SH3 domain-binding protein 1 (Sh3bp1) in Mus musculus

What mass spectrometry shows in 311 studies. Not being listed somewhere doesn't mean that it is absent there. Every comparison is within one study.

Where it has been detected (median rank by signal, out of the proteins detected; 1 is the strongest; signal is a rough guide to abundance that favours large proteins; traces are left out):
MutuDC cells: no. 370 of 6400 (1 study)
naive CD4+ T cells: no. 390 of 3500 (4 studies, 98 to 730)
γδT17 cells: no. 580 of 6100 (1 study)
cytotoxic T cells: no. 660 of 6600 (5 studies, 620 to 750)
Hoxb8-derived neutrophils: no. 600 of 3900 (1 study)
induced regulatory T cells: no. 590 of 3800 (1 study)
blood progenitor cells: no. 870 of 8300 (1 study)
leukemia stem cells: no. 760 of 6100 (2 studies, 700 to 820)
Th2 cells: no. 850 of 7200 (2 studies, 580 to 1100)
T-cell blasts: no. 690 of 4100 (1 study)
calvarial osteoblasts: no. 750 of 4800 (1 study)
bone marrow inflammatory monocytes: no. 940 of 6700 (1 study)
CD4+ T cells: no. 940 of 6100 (9 studies, middle half 720 to 1000)
activated splenocytes: no. 860 of 5000 (1 study)
spleen T cells: no. 700 of 3300 (1 study)
lung fibroblasts: no. 1000 of 7100 (1 study)
AML cells: no. 960 of 5600 (1 study)
CD8+ T cells: no. 1100 of 6500 (15 studies, middle half 800 to 1400)
peritoneal macrophages: no. 1200 of 6800 (1 study)
naive CD8+ T cells: no. 1000 of 4700 (2 studies, 850 to 1200)
activated CD4+ T cells: no. 1100 of 4600 (2 studies, 1000 to 1100)
activated T cells: no. 740 of 2300 (1 study)
lung neutrophils: no. 990 of 4000 (2 studies, 740 to 1200)
preosteoclasts: no. 1200 of 5600 (1 study)
cultured microglia: no. 1300 of 7000 (1 study)
bone marrow neutrophils: no. 1000 of 4000 (3 studies, 740 to 1100)
synovial fluid cells: no. 930 of 3100 (1 study)
T cells: no. 1200 of 5100 (4 studies, 650 to 1700)
lymph node T cells: no. 1400 of 7000 (1 study)
bone marrow-derived dendritic cells: no. 980 of 3200 (1 study)
splenic CD4+ T cells: no. 730 of 1700 (1 study)
Hoxb8-derived macrophages: no. 1300 of 5100 (2 studies, 1100 to 1500)
forearm bone: no. 1400 of 6400 (1 study)
microglia: no. 1400 of 6000 (9 studies, middle half 1300 to 1900)
femur: no. 1400 of 6200 (1 study)
bone marrow-derived macrophages: no. 1400 of 6100 (9 studies, middle half 1200 to 1500)
blood basophils: no. 1100 of 3700 (1 study)
spleen: no. 1500 of 6300 (12 studies, middle half 1200 to 1700)
natural killer cells: no. 1300 of 4600 (2 studies, 720 to 1800)
pelvis: no. 1500 of 6100 (1 study)
spinal cord macrophages: no. 1800 of 8400 (1 study)
immortalized macrophages: no. 1400 of 4900 (1 study)
thymus: no. 1700 of 7800 (3 studies, 1300 to 2100)
skin fibroblasts: no. 1500 of 5400 (1 study)
peritoneal exudate cells: no. 1400 of 4700 (1 study)
embryo head: no. 1800 of 7400 (1 study)
blood myeloid cells: no. 1600 of 6000 (1 study)
LLC cells: no. 1600 of 5500 (1 study)
Hoxb8 progenitor cells: no. 1500 of 4800 (1 study)
B cells: no. 1800 of 6800 (2 studies, 1700 to 1900)
calvaria: no. 1500 of 4600 (1 study)
Th17 cells: no. 1500 of 4600 (2 studies, 1400 to 1600)
bone marrow monocytes: no. 1400 of 4100 (1 study)
J774A.1 cells: no. 1800 of 5900 (1 study)
Ba/F3 cells: no. 1700 of 5300 (2 studies, 1300 to 2100)
spermatogonia: no. 1800 of 5900 (2 studies, 1600 to 2100)
cortical GFP-negative cells: no. 1400 of 3200 (1 study)
hepatoma cells: no. 2300 of 8600 (1 study)
lineage-negative bone marrow cells: no. 1600 of 4000 (1 study)
RAW264.7 cells: no. 1800 of 4900 (5 studies, 1100 to 2200)
kidney glomerulus: no. 2400 of 8800 (1 study)
paw skin: no. 2200 of 6900 (2 studies, 2100 to 2200)
anterior presomitic mesoderm: no. 2300 of 7500 (1 study)
cortical astrocytes: no. 2200 of 6500 (1 study)
glomeruli: no. 2700 of 9700 (1 study)
hematopoietic progenitor cells: no. 2200 of 6600 (1 study)
posterior presomitic mesoderm: no. 2400 of 7400 (1 study)
splenic red pulp macrophages: no. 2300 of 6400 (1 study)
intestine: no. 2500 of 7600 (3 studies, 1800 to 3300)
BMA3.1A7 cells: no. 2100 of 5500 (1 study)
cortex: no. 2300 of 6700 (1 study)
fibroblasts: no. 2300 of 6400 (2 studies, 2000 to 2600)
preMegE bone marrow progenitors: no. 1900 of 4200 (1 study)
abscess interface (Mus musculus with Staphylococcus aureus): no. 1300 of 2200 (1 study)
somites: no. 2500 of 7500 (1 study)
subcutaneous white adipose tissue: no. 2400 of 6900 (2 studies, 1700 to 3100)
marginal zone B cells: no. 2100 of 4900 (1 study)
splenic marginal zone B cells: no. 2100 of 4900 (1 study)
bone marrow: no. 2400 of 6200 (3 studies, 1700 to 2600)
MEF cells: no. 2100 of 5100 (1 study)
embryonic fibroblasts: no. 2400 of 6400 (21 studies, middle half 1800 to 2800)
N9 microglia: no. 2400 of 6300 (1 study)
spleen B cells: no. 2300 of 5900 (2 studies, 2100 to 2600)
skin: no. 1600 of 2600 (4 studies, 670 to 3200)
bone marrow-derived macrophages (Mus musculus with Mycobacterium avium): no. 1400 of 2100 (1 study)
pluripotent stem cells: no. 2600 of 7000 (1 study)
ML-1 cells: no. 2600 of 7000 (1 study)
saliva: no. 1700 of 2700 (1 study)
kidney abscess (Mus musculus with Staphylococcus aureus): no. 1500 of 2100 (1 study)
alveolar macrophages: no. 2000 of 4000 (1 study)
lung adenocarcinoma cells: no. 2400 of 5500 (1 study)
3T3-L1 adipocytes: no. 1800 of 3000 (1 study)
B16-F10 cells: no. 2800 of 7400 (1 study)
forepaw: no. 1900 of 3500 (1 study)
E0771 cells: no. 2600 of 6000 (1 study)
pre-B cells: no. 1800 of 3100 (1 study)
colon: no. 3000 of 8200 (4 studies, 1800 to 5200)
activated B cells: no. 2900 of 7800 (2 studies, 2900 to 3000)
Hepa 1-6 cells: no. 2700 of 6100 (2 studies, 2600 to 2700)
macrophages: no. 2500 of 5500 (2 studies, 1500 to 3600)
brain endothelial cells: no. 2600 of 5800 (2 studies, 170 to 5000)
peritoneal mast cells: no. 2400 of 4700 (1 study)
immortalized bone marrow-derived macrophages: no. 2300 of 4400 (3 studies, 1200 to 2500)
submandibular gland: no. 2100 of 3600 (1 study)
mast cells: no. 3000 of 6600 (1 study)
striatum: no. 3100 of 7000 (2 studies, 2900 to 3300)
muscle: no. 2200 of 3500 (1 study)
embryo: no. 2900 of 5700 (1 study)
preCFU-E bone marrow progenitors: no. 2500 of 4400 (1 study)
iKras PDAC cells: no. 2700 of 5100 (1 study)
ileum: no. 3000 of 6100 (1 study)
diaphragm: no. 3000 of 6100 (1 study)
liver sinusoidal endothelial cells: no. 3100 of 6500 (1 study)
alveolar type 2 cells: no. 2400 of 3700 (1 study)
CLU177 cells: no. 2500 of 4100 (1 study)
head: no. 3000 of 5800 (1 study)
pericytes: no. 2800 of 5000 (1 study)
glomerulus: no. 3100 of 6300 (3 studies, 3000 to 3400)
skeletal muscle: no. 3400 of 7500 (2 studies, 3200 to 3600)
liver: no. 3300 of 6800 (9 studies, middle half 3200 to 4600)
lung: no. 3200 of 6500 (12 studies, middle half 2100 to 3500)
inhibitory forebrain neurons: no. 2500 of 3800 (1 study)
tenocytes: no. 3200 of 6200 (1 study)
BV-2 cells: no. 3400 of 7100 (2 studies, 3200 to 3700)
fetal liver HSPCs: no. 2500 of 3800 (1 study)
embryonic stem cells: no. 3100 of 5600 (13 studies, middle half 2200 to 3400)
heart: no. 3000 of 5400 (4 studies, 2300 to 4600)
liver endothelial cells: no. 2700 of 4100 (1 study)
NIH-3T3 cells: no. 3400 of 6800 (3 studies, 2000 to 3500)
blastocyst: no. 3000 of 5100 (2 studies, 2100 to 3800)
gonadal white adipocytes: no. 3700 of 7600 (1 study)
sublingual gland: no. 2600 of 3900 (1 study)
cancer-associated fibroblasts: no. 3100 of 5500 (1 study)
hippocampus: no. 3300 of 6000 (9 studies, middle half 2800 to 4200)
colon epithelial cells: no. 3600 of 7300 (2 studies, 3100 to 4200)
midbrain: no. 3100 of 5100 (1 study)
cerebral cortex: no. 3500 of 6600 (3 studies, 1900 to 4400)
CGR8 cells: no. 3400 of 6000 (1 study)
testis: no. 4300 of 9600 (2 studies, 3000 to 5600)
stomach: no. 3900 of 7700 (3 studies, 2800 to 4600)
brain: no. 3700 of 6800 (14 studies, middle half 2900 to 4200)
epididymal white adipose tissue: no. 3100 of 4800 (3 studies, 2700 to 4900)
kidney: no. 4000 of 7700 (6 studies, 2200 to 5000)
mIMCD-3 cells: no. 3200 of 5100 (2 studies, 3200 to 3300)
prefrontal cortex: no. 3600 of 6300 (2 studies, 3200 to 4100)
small intestine: no. 3300 of 5200 (1 study)
lung tumor: no. 3400 of 5500 (1 study)
NSC-34 cells: no. 3700 of 6300 (1 study)
corpus callosum: no. 3100 of 4500 (1 study)
proximal colon: no. 3700 of 5900 (1 study)
IMG microglial cells: no. 4300 of 7700 (2 studies, 4200 to 4400)
LM3 cells: no. 3700 of 5800 (1 study)
primary myoblasts: no. 3800 of 6000 (1 study)
distal colon: no. 3800 of 6000 (1 study)
thalamus: no. 4600 of 8800 (1 study)
cardiac outflow tract: no. 3900 of 6200 (1 study)
ovary: no. 4200 of 6900 (2 studies, 3400 to 4900)
C2C12 cells: no. 4500 of 7200 (1 study)
colon epithelium (Mus musculus with Citrobacter rodentium): no. 4300 of 6300 (1 study)
forebrain: no. 5100 of 7600 (1 study)
thoracic aorta: no. 5200 of 7900 (1 study)
visceral adipose tissue: no. 5700 of 8700 (1 study)

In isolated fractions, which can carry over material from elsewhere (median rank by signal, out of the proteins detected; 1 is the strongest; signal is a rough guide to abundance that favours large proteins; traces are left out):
E0771 LM2 cells, plasma membrane: no. 340 of 3300 (1 study)
embryonic fibroblasts, chromatin gradient fraction 4: no. 270 of 1900 (1 study)
bone marrow-derived dendritic cells, phagosomes: no. 340 of 2300 (1 study)
T-cell blasts, T-cell immunological synaptosomes: no. 610 of 3300 (1 study)
splenic dendritic cells, plasma membrane: no. 400 of 1400 (1 study)
RAW264.7 cells, phagosomes: no. 570 of 2800 (1 study)
bone marrow, cytoplasm: no. 940 of 7300 (1 study)
T-cell blasts, exosomes: no. 710 of 3500 (1 study)
embryonic stem cells, nuclear extract: no. 890 of 3800 (1 study)
bone marrow neutrophils, neutrophil extracellular traps: no. 1000 of 4600 (1 study)
bone marrow neutrophils, neutrophil extracellular traps (Mus musculus with SFTS virus): no. 1100 of 4200 (1 study)
bone marrow, membranes: no. 2400 of 8500 (1 study)

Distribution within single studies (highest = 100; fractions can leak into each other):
spleen 100, thymus 78
cultured microglia 100, microglia 91, BV-2 cells 18
bone marrow 100, spleen 98, lung 67, stomach 60, down to liver 28
paw skin 100, dorsal root ganglion 21, sciatic nerve 20, dorsal spinal cord 19
fractions of 4T1 cells: large extracellular vesicles 100, blebbisomes 61, small extracellular vesicles 58, 2800 g pellet 50, down to motile vesicles 39

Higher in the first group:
blastocysts from C57BL/6J female x PWK/PhJ male mice, cultured in vitro from 8-cell embryos vs full-grown oocytes of C57BL/6J female mice | blastocyst vs full-grown oocyte | quantified only in Blastocyst (n=2)
sorted CD45-intermediate B220-intermediate IgM-negative pro- and pre-B cell precursors from bone marrow of mice | leukemia with homozygous mutant IL7R vs control pro/pre-B cells | 2-fold (n=3)
brain of C57BL/6J mice | 4 weeks vs 1 week of age | 2.6-fold (n=9)
cultured Kras-driven mouse cancer cells (PMXS vector control line) | 24 h starvation vs untreated | 1.4-fold (n=3)
distal colon of mice | treated vs untreated | 1.5-fold (n=8)
46C mouse embryonic stem cells | 2i + LIF medium vs serum + LIF medium | 2.2-fold (n=2)
medium conditioned for 24 h by gonadal white adipose tissue adipocytes from high-fat-diet-fed mice | medium from Atg7 knockout adipocytes vs medium from wild type adipocytes, both on high-fat diet | 1.8-fold (n=4)
neutrophils differentiated from mouse Hoxb8 cells for 4 days vs mouse Hoxb8 cell-derived progenitors, before differentiation | day 4 neutrophils vs day 0 progenitors, control cells | 3.4-fold (n=3)
liver of mice | CDAHFD vs regular chow | 1.9-fold (n=6)
liver of male C57BL/6 mice | CCl4 vs olive oil control | 1.6-fold (n=3)
cultured primary mouse mast cells | IL-4 and IL-33 vs untreated | 1.6-fold (n=4)
mouse MIN6 pancreatic beta-cells | Tmed6 knockdown vs control | 6.2-fold (n=4)
mouse NIH/3T3 fibroblasts | cycloheximide vs control | 2.2-fold (n=4)
right ventricle of mice | Pkp2 conditional knockout vs control | 1.5-fold (n=5)
sciatic nerve of 4-week-old male mice | spared nerve injury vs sham surgery, 14 days after | 1.7-fold (n=6)
sorted male germ cells from mouse testis | early diplotene vs late pachytene spermatocytes | 4.9-fold (n=3)
spleen of C57BL/6J mice | 4 weeks vs 1 week of age | 1.6-fold (n=10)

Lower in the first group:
primary B cells from mouse lymph nodes, activated in culture | LPS + IL-4 stimulation vs naive | 2.3-fold (n=3)
primary B cells from mouse lymph nodes | activated vs naive | 2.9-fold (n=3)
CD19+ B cells sorted from lymph nodes of adult C57BL/6 mice | LPS and IL-4 (24 h) vs naive | 1.8-fold (n=3)
B cells purified from lymph nodes of adult C57BL/6 mice | anti-IgM (40 h) vs naive | 2.4-fold (n=3)
B cells purified from lymph nodes of adult C57BL/6 mice | anti-IgM + anti-CD40 (40 h) vs naive | 2.8-fold (n=3)
B cells purified from lymph nodes of adult C57BL/6 mice | anti-IgM + anti-CD40 + IL-4 (40 h) vs naive | 3.1-fold (n=3)
B cells purified from lymph nodes of adult C57BL/6 mice | anti-IgM + IL-4 (40 h) vs naive | 2.7-fold (n=3)
primary CD4+ T cells from mice transduced with an empty vector | CD3/CD28 activation for 24 h vs non-stimulated, empty vector | 1.8-fold (n=4)
primary CD4+ T cells from mice transduced with an empty vector | CD3/CD28 activation for 48 h vs non-stimulated, empty vector | 1.8-fold (n=4)
CD8+ T cells from wild-type mice | CD3/CD28 stimulation for 48 h vs not stimulated, Foxk1 knockout | 2.6-fold (n=4)
decellularized extracellular matrix of colon from mice | DSS colitis day 80 vs healthy | 3.3-fold (n=5)
EpCAM+ colonic epithelial cells sorted from distal colon of C57BL/6 mice | wild-type C. rodentium-attached cells (6 dpi) vs uninfected | 2.2-fold (n=3)
EpCAM+ colonic epithelial cells sorted from distal colon of C57BL/6 mice | CRM12 C. rodentium-attached cells (6 dpi) vs uninfected | 2.4-fold (n=3)
mouse embryonic fibroblasts and early iPSC colonies during reprogramming with Yamanaka factors | CYLD-deficient vs wild-type, day 4 of reprogramming | 2.1-fold (n=3)
mouse embryonic stem cells (E14TG2a) differentiated towards epiblast-like cells | 24 h of epiblast-like cell induction vs untreated | 2.7-fold (n=4)
mouse embryonic stem cells (E14TG2a) differentiated towards epiblast-like cells | 48 h of epiblast-like cell induction vs untreated | 13-fold (n=4)
mouse embryonic stem cells (E14TG2a) differentiated towards epiblast-like cells | 72 h of epiblast-like cell induction vs untreated | 10-fold (n=4)
mouse E14Tg2a embryonic stem cells | serum/LIF steady state vs 2iL ground state | 3.8-fold (n=3)
mouse E14Tg2a embryonic stem cells | epiblast-like stem cells (72 h) vs 2iL ground state | 13-fold (n=3)
mouse E14Tg2a embryonic stem cells | 2iL to serum/LIF for 1 day vs 2iL | 4.2-fold (n=3)
mouse E14Tg2a embryonic stem cells | 2iL to serum/LIF for 3 days vs 2iL | 18-fold (n=3); this study has 4 more such comparisons
mouse embryonic stem cell-derived gastruloids | 48 h vs 0 h | quantified only in 0 h (n=3)
hippocampus of mice | Nrf2 knockout vs wild type | 1.7-fold (n=6)
kidney of C57BL/6J mice | 4 weeks vs 1 week of age | 2.2-fold (n=10)
liver of male C57BL/6 mice | NPLC0393 vs no NPLC0393, both with CCl4 | 1.4-fold (n=3)
distant normal liver tissue of mice with hepatocellular carcinoma | HCC recurrence vs no recurrence | 5.5-fold (n=7)
mouse embryonic fibroblast (MEF) cells | osmotic stress (sucrose 450 mosm/L, 24 h) vs control medium, both mock transfected | 3-fold (n=5)
mouse embryonic fibroblast (MEF) cells | osmotic stress (sucrose 450 mosm/L, 24 h) vs control medium, both Bpgm knockdown | 2.3-fold (n=5)
naive CD4+ T cells purified from spleens of mice | 24 h activation with anti-CD3/CD28 vs resting, young mice | 1.9-fold (n=3)
primary hepatocytes isolated from liver of adult male C57BL/6NTac mice and 2D-cultured vs liver of adult male C57BL/6NTac mice | 24 h 2D culture of primary hepatocytes vs whole liver | quantified only in Liver (n=8)
sorted male germ cells from mouse testis | zygotene vs leptotene spermatocytes | 2.1-fold (n=3)
sorted male germ cells from mouse testis | early pachytene vs zygotene spermatocytes | 2.8-fold (n=3)
flow-sorted splenic CD4+ T cells from Plasmodium chabaudi-infected mice at day 6 of infection | activated (CD11a-positive) vs control (CD11a-negative) CD4+ T cells, in wild-type mice | 2.4-fold (n=3)
flow-sorted splenic CD4+ T cells from Plasmodium chabaudi-infected mice at day 6 of infection | activated (CD11a-positive) vs control (CD11a-negative) CD4+ T cells, in P2rx7 knockout mice | 3-fold (n=3)
subcutaneous white adipose tissue of male C57BL/6J mice | cold (5 °C) vs thermoneutral (30 °C), 3 weeks | 1.6-fold (n=5)

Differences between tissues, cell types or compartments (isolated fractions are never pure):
extracellular vesicles from mouse 4T1 breast cancer cells | MoVes vs large EVs | 2.9-fold lower (n=3)
Mus musculus nuclear extract | lung vs liver, ZT7 | 2.9-fold higher (n=3)
Mus musculus | mesangial cells vs endothelial cells | 1.7-fold higher (n=5)
Mus musculus | pDC vs cDC1 | 7.4-fold lower (n=4)
Mus musculus | pDC vs cDC2 | 3.5-fold lower (n=4)
Mus musculus | preCFU-E vs preMegE, both wild type | 1.8-fold lower (n=3)
Mus musculus T-cell blasts | exosomes vs parental cell lysate | 1.7-fold higher (n=3)

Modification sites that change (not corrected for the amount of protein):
S262 phosphorylation (P55194): mouse 3T3-L1 adipocytes differentiated in culture | TNF vs untreated, both unstimulated | 1.7-fold higher (n=4)
S262 phosphorylation (P55194): mouse embryonic stem cells (E14TG2a) differentiated towards epiblast-like cells | 72 h of epiblast-like cell induction vs untreated | 6-fold lower (n=4)
S262 phosphorylation (P55194): quiescent primary lung fibroblasts from mice, grown to confluence in culture | 32 °C vs 37 °C, both in 350 mOsm/l medium | 1.4-fold higher (n=2)
S535 phosphorylation (P55194): mouse 3T3-L1 adipocytes differentiated in culture | dexamethasone vs untreated, both unstimulated | 1.6-fold lower (n=4)
S535 phosphorylation (P55194): mouse Ba/F3 pro-B cells expressing JAK2 V617F | MEK inhibitor vs DMSO | 2.4-fold lower (n=4)
S535 phosphorylation (P55194): mouse embryonic stem cells (E14TG2a) differentiated towards epiblast-like cells | 24 h of epiblast-like cell induction vs untreated | 3.1-fold lower (n=4)
S535 phosphorylation (P55194): mouse embryonic stem cells (E14TG2a) differentiated towards epiblast-like cells | 72 h of epiblast-like cell induction vs untreated | 10-fold lower (n=4)
S535 phosphorylation (P55194): mouse NMuMG mammary epithelial cells stably expressing the indicated construct | full-length Fgfr2 overexpression vs GFP | 1.5-fold higher (n=4)
S535 phosphorylation (P55194): mouse NMuMG mammary epithelial cells stably expressing the indicated construct | Fgfr2 lacking exon 18 overexpression vs GFP | 2.6-fold higher (n=4)
S535 phosphorylation (P55194): mouse NMuMG mammary epithelial cells stably expressing the indicated construct | Fgfr2 lacking exon 18 vs full-length Fgfr2 | 1.7-fold higher (n=4)
S589 phosphorylation (P55194): ULK1/ULK2 double knockout mouse embryonic fibroblasts | HBSS starvation (1 h) vs fed DMEM, in ULK1-re-expressing cells | 1.7-fold higher (n=5)
S589 phosphorylation (P55194): mouse embryonic stem cells (E14TG2a) differentiated towards epiblast-like cells | 72 h of epiblast-like cell induction vs untreated | 19-fold lower (n=4)
S589 phosphorylation (P55194): mouse embryonic stem cells grown in SILAC medium | etoposide (0.5 µM, 4 h) vs untreated | 1.5-fold higher (n=2)
S632 phosphorylation (P55194): 3T3-L1 adipocytes differentiated in culture from fibroblasts | insulin stimulation vs no insulin, both untreated | 7.1-fold higher (n=4)
S632 phosphorylation (P55194): mouse 3T3-L1 adipocytes differentiated in culture | insulin (100 nM, 10 min) vs no insulin, in control cells | 3.6-fold higher (n=6)
S632 phosphorylation (P55194): mouse 3T3-L1 adipocytes differentiated in culture | insulin (100 nM, 10 min) vs no insulin, in MPQ-treated cells | 4.5-fold higher (n=4)
S632 phosphorylation (P55194): mouse 3T3-L1 adipocytes differentiated in culture | insulin (100 nM, 10 min) vs no insulin, in antimycin A-treated cells | 2.3-fold higher (n=4)
S632 phosphorylation (P55194): mouse 3T3-L1 adipocytes differentiated in culture | chronic insulin vs untreated, both insulin-stimulated | 1.9-fold lower (n=4)
S632 phosphorylation (P55194): mouse Ba/F3 pro-B cells expressing JAK2 | EPO vs untreated, wild-type JAK2 | 2.5-fold higher (n=4)
S632 phosphorylation (P55194): mouse Ba/F3 pro-B cells expressing JAK2 | ruxolitinib and EPO vs EPO alone, wild-type JAK2 | 3.7-fold lower (n=4)
S632 phosphorylation (P55194): ULK1/ULK2 double knockout mouse embryonic fibroblasts | HBSS starvation (1 h) vs fed DMEM, in ULK1-re-expressing cells | 1.9-fold lower (n=5)
S632 phosphorylation (P55194): Erk1-knockout, Erk2-null mouse embryonic stem cells expressing analogue-sensitive Erk2 Q103A and inducible cRAF-ErT2 | 4OHT induction of cRAF-ErT2 (2 h) vs non-induced, both with DMSO | 1.5-fold higher (n=3)
S632 phosphorylation (P55194): mouse NIH3T3 cell clones stably expressing human Erk1 | BVD-523 vs no inhibitor, Erk1 R84S, day 3 | 4.1-fold lower (n=3)
S677 phosphorylation (P55194): Erk1-knockout, Erk2-null mouse embryonic stem cells expressing analogue-sensitive Erk2 Q103A and inducible cRAF-ErT2 | 4OHT induction of cRAF-ErT2 (2 h) vs non-induced, both with DMSO | 2.9-fold higher (n=3)
S677 phosphorylation (P55194): Erk1-knockout, Erk2-null mouse embryonic stem cells expressing analogue-sensitive Erk2 Q103A and inducible cRAF-ErT2 | 1-NM-PP1 vs DMSO pretreatment, both with 4OHT induction | 2.5-fold lower (n=3)
T534 phosphorylation (P55194): ULK1/ULK2 double knockout mouse embryonic fibroblasts | HBSS starvation (1 h) vs fed DMEM, in ULK1-re-expressing cells | 1.5-fold higher (n=5)
T534 phosphorylation (P55194): mouse embryonic stem cells (E14TG2a) differentiated towards epiblast-like cells | 72 h of epiblast-like cell induction vs untreated | 11-fold lower (n=4)
T534 phosphorylation (P55194): quiescent primary lung fibroblasts from mice, grown to confluence in culture | 32 °C vs 37 °C, both in 350 mOsm/l medium | 1.4-fold higher (n=2)
T592 phosphorylation (P55194): mouse Ba/F3 pro-B cells expressing JAK2 | EPO vs untreated, wild-type JAK2 | 2.5-fold lower (n=4)